# Proteins co-purifying with FLAG-tagged EGFR in human HKE3 colorectal cancer cells

HKE3 cells come from the human colorectal cancer line HCT116, which carries an activating KRAS G13D mutation. In HKE3 the mutant allele has been disrupted, leaving only low levels of mutant KRAS signalling. Here, FLAG-tagged epidermal growth factor receptor (EGFR) was expressed in SILAC-labelled HKE3 cells and captured on anti-FLAG beads. The captured proteins were compared with anti-FLAG pull-downs from the same cells transfected with an empty vector, to separate bait-associated proteins from background binders.

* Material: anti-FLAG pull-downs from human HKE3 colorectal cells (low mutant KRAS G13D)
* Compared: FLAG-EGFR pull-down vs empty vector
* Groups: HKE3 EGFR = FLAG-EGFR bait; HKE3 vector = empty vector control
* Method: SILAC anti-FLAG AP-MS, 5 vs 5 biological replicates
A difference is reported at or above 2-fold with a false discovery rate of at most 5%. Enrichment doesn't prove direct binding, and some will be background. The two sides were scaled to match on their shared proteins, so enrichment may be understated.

Of 517 proteins tested, 12 were enriched.

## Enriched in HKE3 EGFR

| gene | description | fold | replicates agreeing |
| --- | --- | --- | --- |
| EGFR | Epidermal growth factor receptor | 12x | 5/5 |
| BAG2 | BAG family molecular chaperone regulator 2 | 6x | 5/5 |
| DNAJC10 | DnaJ homolog subfamily C member 10 | 3.2x | 5/5 |
| SF3A1 | Splicing factor 3A subunit 1 | 3.1x | 5/5 |
| CDC37 | Hsp90 co-chaperone Cdc37 | 2.9x | 5/5 |
| HSPA1A | Heat shock 70 kDa protein 1A/1B | 2.9x | 5/5 |
| ABCE1 | ATP-binding cassette sub-family E member 1 | 2.8x | 5/5 |
| HSPA8 | Heat shock cognate 71 kDa protein | 2.5x | 5/5 |
| MYH9 | Myosin-9 | 2.4x | 4/4 |
| PRDX2 | Peroxiredoxin-2 | 2.2x | 3/3 |
| HSPB1 | Heat shock protein beta-1 | 2.2x | 4/4 |
| HSPA6 | Heat shock 70 kDa protein 6 | 2.1x | 5/5 |

Apart from EGFR itself, the enriched proteins are dominated by chaperones: Hsp70 family members (HSPA1A, HSPA8, HSPA6), the Hsp70 co-chaperone BAG2, the kinase-specific Hsp90 co-chaperone CDC37 and HSPB1. These are expected partners of a receptor kinase during folding, but they may partly reflect handling of the overexpressed bait. The study ran three biological replicates, each analysed twice by MS, so the replicates per group are partly technical repeats rather than independent pull-downs.